kdsB, 3-deoxy-manno-octulosonate cytidylyltransferase in Proteus mirabilis

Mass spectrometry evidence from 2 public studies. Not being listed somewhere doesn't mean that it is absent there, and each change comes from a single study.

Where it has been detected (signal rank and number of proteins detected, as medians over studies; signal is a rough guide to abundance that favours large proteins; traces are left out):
biofilm (Proteus mirabilis with Escherichia coli); rank 860 of 5300 (1 study)
cultured cells; rank 540 of 1700 (1 study)
biofilm (Proteus mirabilis with Escherichia coli with Enterococcus faecalis); rank 1000 of 5700 (1 study)
biofilm (Proteus mirabilis with Enterococcus faecalis); rank 980 of 5000 (1 study)